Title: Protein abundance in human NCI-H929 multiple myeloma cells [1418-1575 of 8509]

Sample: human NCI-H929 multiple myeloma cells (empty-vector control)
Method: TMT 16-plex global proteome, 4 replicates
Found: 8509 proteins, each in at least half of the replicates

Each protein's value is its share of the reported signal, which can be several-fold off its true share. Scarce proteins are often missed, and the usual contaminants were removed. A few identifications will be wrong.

Huntingtin-interacting protein 1-related protein (HIP1R) — 0.019%
Protein SPT2 homolog (SPTY2D1) — 0.019%
Alkyldihydroxyacetonephosphate synthase, peroxisomal (AGPS) — 0.019%
Serine/threonine-protein kinase PRP4 homolog (PRP4K) — 0.019%
RNA polymerase-associated protein CTR9 homolog (CTR9) — 0.019%
Protein FAM50A (FAM50A) — 0.019%
Nuclear receptor coactivator 2 (NCOA2) — 0.019%
Mitotic spindle assembly checkpoint protein MAD1 (MAD1L1) — 0.019%
Microtubule-associated protein 1S (MAP1S) — 0.019%
Protein SCAF11 (SCAF11) — 0.019%
Hippocalcin-like protein 1 (HPCAL1/HPCA) — 0.019%
Aminopeptidase B (RNPEP) — 0.019%
E3 ubiquitin-protein ligase BRE1A (RNF20) — 0.019%
Radixin (RDX) — 0.019%
Bis(5'-adenosyl)-triphosphatase ENPP4 (ENPP4) — 0.019%
m7GpppX diphosphatase (DCPS) — 0.019%
D-glutamate cyclase, mitochondrial (DGLUCY) — 0.019%
Rab GTPase-activating protein 1-like (RABGAP1L) — 0.019%
Scaffold attachment factor B2 (SAFB2) — 0.019%
Intermembrane lipid transfer protein VPS13A (VPS13A) — 0.019%
Nuclear autoantigen Sp-100 (SP100) — 0.019%
Exocyst complex component 1 (EXOC1) — 0.019%
Large ribosomal subunit protein eL8 (RPL7A) — 0.019%
Protein scribble homolog (SCRIB) — 0.019%
Regulator of nonsense transcripts 2 (UPF2) — 0.019%
Alanine--tRNA ligase, mitochondrial (AARS2) — 0.019%
Zinc finger CCCH domain-containing protein 18 (ZC3H18) — 0.019%
Cyclin-G-associated kinase (GAK) — 0.019%
Methylcrotonoyl-CoA carboxylase beta chain, mitochondrial (MCCC2) — 0.019%
WD repeat and HMG-box DNA-binding protein 1 (WDHD1) — 0.019%
Ufm1-specific protease 2 (UFSP2) — 0.019%
Chromobox protein homolog 8 (CBX8) — 0.019%
Neutral amino acid transporter B(0) (SLC1A5) — 0.019%
Deoxyribonuclease-2-alpha (DNASE2) — 0.019%
Survival of motor neuron-related-splicing factor 30 (SMNDC1) — 0.019%
ATP-dependent zinc metalloprotease YME1L1 (YME1L1) — 0.019%
RNA-binding protein FXR2 (FXR2) — 0.019%
Nuclear ubiquitous casein and cyclin-dependent kinase substrate 1 (NUCKS1) — 0.019%
WW domain-binding protein 11 (WBP11) — 0.019%
Septin-6 (SEPTIN6) — 0.019%
Probable ATP-dependent RNA helicase DHX37 (DHX37) — 0.019%
Protein THEMIS2 (THEMIS2) — 0.019%
Cullin-2 (CUL2) — 0.019%
ATP synthase peripheral stalk subunit d, mitochondrial (ATP5PD) — 0.019%
Proto-oncogene tyrosine-protein kinase Src (SRC) — 0.019%
Calpain-1 catalytic subunit (CAPN1) — 0.019%
Methylmalonic aciduria type A protein, mitochondrial (MMAA) — 0.019%
Serine/threonine-protein phosphatase 4 regulatory subunit 2 (PPP4R2) — 0.019%
Enoyl-CoA delta isomerase 2 (ECI2) — 0.019%
Vam6/Vps39-like protein (VPS39) — 0.019%
Elongation factor-like GTPase 1 (EFL1) — 0.019%
Elongin-A (ELOA) — 0.019%
Carbonyl reductase [NADPH] 1 (CBR1) — 0.019%
Mitochondrial coenzyme A diphosphatase NUDT8 (NUDT8) — 0.019%
Golgi resident protein GCP60 (ACBD3) — 0.019%
Spliceosome RNA helicase DDX39B (DDX39B) — 0.019%
Mitogen-activated protein kinase 1 (MAPK1) — 0.019%
Lysine-specific demethylase 4B (KDM4B) — 0.019%
Protein FAM114A2 (FAM114A2) — 0.019%
Mitochondrial dicarboxylate carrier (B4DLN1) — 0.018%
DnaJ homolog subfamily A member 1 (DNAJA1) — 0.018%
Tubulin--tyrosine ligase-like protein 12 (TTLL12) — 0.018%
Protoporphyrinogen oxidase (PPOX) — 0.018%
Threonine synthase-like 1 (THNSL1) — 0.018%
Calmodulin-regulated spectrin-associated protein 3 (CAMSAP3) — 0.018%
ATPase MORC2 (MORC2) — 0.018%
NEDD8-activating enzyme E1 regulatory subunit (NAE1) — 0.018%
ADP-ribosylation factor GTPase-activating protein 2 (ARFGAP2) — 0.018%
Exocyst complex component 8 (EXOC8) — 0.018%
Telomeric repeat-binding factor 2 (TERF2) — 0.018%
Plexin-A1 (PLXNA1) — 0.018%
Ribonuclease inhibitor (RNH1) — 0.018%
Pyruvate dehydrogenase phosphatase regulatory subunit, mitochondrial (PDPR) — 0.018%
Protein IWS1 homolog (IWS1) — 0.018%
Ribosomal protein S6 kinase alpha-3 (RPS6KA3) — 0.018%
Calcium/calmodulin-dependent protein kinase type 1D (CAMK1D) — 0.018%
Ras-related protein Rab-21 (RAB21) — 0.018%
Nuclear receptor coactivator 5 (NCOA5) — 0.018%
Nuclear receptor coactivator 3 (NCOA3) — 0.018%
Neutrophil cytosol factor 1 (NCF1/NCF1C/NCF1B) — 0.018%
Lysine-specific demethylase 5C (KDM5C) — 0.018%
Serine--tRNA ligase, mitochondrial (SARS2) — 0.018%
BRISC and BRCA1-A complex member 1 (BABAM1) — 0.018%
NADH dehydrogenase [ubiquinone] iron-sulfur protein 3, mitochondrial (NDUFS3) — 0.018%
Piezo-type mechanosensitive ion channel component 1 (PIEZO1) — 0.018%
Probable ATP-dependent RNA helicase DDX47 (DDX47) — 0.018%
Transmembrane emp24 domain-containing protein 2 (TMED2) — 0.018%
Lipid scramblase CLPTM1L (CLPTM1L) — 0.018%
DNA mismatch repair protein Msh3 (MSH3) — 0.018%
ATP-dependent RNA helicase DDX54 (DDX54) — 0.018%
Interferon-stimulated 20 kDa exonuclease-like 2 (ISG20L2) — 0.018%
Guanine nucleotide-binding protein G(I)/G(S)/G(T) subunit beta-2 (GNB2) — 0.018%
RNA-binding protein 12 (RBM12) — 0.018%
Adhesion G protein-coupled receptor E5 (ADGRE5) — 0.018%
A-kinase anchor protein 8 (AKAP8) — 0.018%
Clathrin interactor 1 (CLINT1) — 0.018%
Melanoma inhibitory activity protein 2 (MIA2) — 0.018%
Antigen peptide transporter 2 (TAP2) — 0.018%
Zinc finger CCCH domain-containing protein 15 (ZC3H15) — 0.018%
Chromodomain-helicase-DNA-binding protein 1-like (CHD1L) — 0.018%
Cytoplasmic 60S subunit biogenesis factor ZNF622 (ZNF622) — 0.018%
DNA polymerase alpha catalytic subunit (POLA1) — 0.018%
Peptidyl-prolyl cis-trans isomerase F, mitochondrial (PPIF) — 0.018%
Nucleoporin NUP188 (NUP188) — 0.018%
Peptidyl-prolyl cis-trans isomerase NIMA-interacting 4 (PIN4) — 0.018%
Isocitrate dehydrogenase [NAD] subunit gamma, mitochondrial (IDH3G) — 0.018%
Diacylglycerol kinase epsilon (DGKE) — 0.018%
Synergin gamma (SYNRG) — 0.018%
Vesicle-trafficking protein SEC22b (SEC22B) — 0.018%
Sarcoplasmic/endoplasmic reticulum calcium ATPase 3 (ATP2A3) — 0.018%
SNW domain-containing protein 1 (SNW1) — 0.018%
Ribosome quality control complex subunit NEMF (NEMF) — 0.018%
Disintegrin and metalloproteinase domain-containing protein 10 (ADAM10) — 0.018%
Small ribosomal subunit protein mS31 (MRPS31) — 0.018%
Histone H3.2 (H3C15/H3-4/H3C1) — 0.018%
CAAX prenyl protease 1 homolog (ZMPSTE24) — 0.018%
Nucleosome assembly protein 1-like 1 (NAP1L1) — 0.018%
Ubiquitin carboxyl-terminal hydrolase 36 (USP36) — 0.018%
Ran-binding protein 6 (RANBP6) — 0.018%
Signal recognition particle 19 kDa protein (SRP19) — 0.018%
TATA element modulatory factor (TMF1) — 0.018%
HEAT repeat-containing protein 5B (HEATR5B) — 0.018%
Probable ATP-dependent RNA helicase DDX56 (DDX56) — 0.018%
Phosphatidylinositol-binding clathrin assembly protein (PICALM) — 0.018%
DnaJ homolog subfamily A member 2 (DNAJA2) — 0.018%
Coatomer subunit gamma-2 (COPG2) — 0.018%
Partitioning defective 3 homolog (PARD3) — 0.018%
Ribose-phosphate pyrophosphokinase 1 (PRPS1) — 0.018%
Eukaryotic translation initiation factor 5A-1 (EIF5A/EIF5AL1) — 0.018%
Colorectal mutant cancer protein (MCC) — 0.018%
Dipeptidyl peptidase 9 (DPP9) — 0.018%
DNA polymerase subunit gamma-1 (POLG) — 0.018%
Large ribosomal subunit protein uL24 (RPL26) — 0.018%
Amidophosphoribosyltransferase (PPAT) — 0.018%
Nuclear envelope pore membrane protein POM 121 (POM121) — 0.018%
CDKN2A-interacting protein (CDKN2AIP) — 0.018%
Sodium/potassium-transporting ATPase subunit beta-3 (ATP1B3) — 0.018%
Kinase D-interacting substrate of 220 kDa (KIDINS220) — 0.018%
Rho GDP-dissociation inhibitor 1 (ARHGDIA) — 0.018%
Ribonucleoprotein PTB-binding 1 (RAVER1) — 0.018%
Rap1 GTPase-GDP dissociation stimulator 1 (RAP1GDS1) — 0.018%
Gamma-glutamyl hydrolase (GGH) — 0.018%
Acylamino-acid-releasing enzyme (APEH) — 0.018%
RAS protein activator like-3 (RASAL3) — 0.018%
eEF1A lysine and N-terminal methyltransferase (METTL13) — 0.018%
Protein transport protein Sec24D (SEC24D) — 0.018%
Rootletin (CROCC) — 0.018%
Large ribosomal subunit protein eL24 (RPL24) — 0.018%
Sepiapterin reductase (SPR) — 0.018%
Sorting nexin-9 (SNX9) — 0.018%
Serine/arginine-rich splicing factor 3 (SRSF3) — 0.018%
Hsp90 co-chaperone Cdc37 (CDC37) — 0.018%
CDGSH iron-sulfur domain-containing protein 2 (CISD2) — 0.018%
Ubiquitin carboxyl-terminal hydrolase 19 (USP19) — 0.018%
Zinc finger C3H1 domain-containing protein (ZFC3H1) — 0.018%
Cysteine and histidine-rich domain-containing protein 1 (CHORDC1) — 0.018%
14-3-3 protein beta/alpha (YWHAB) — 0.018%
ATP-dependent 6-phosphofructokinase, liver type (PFKL) — 0.018%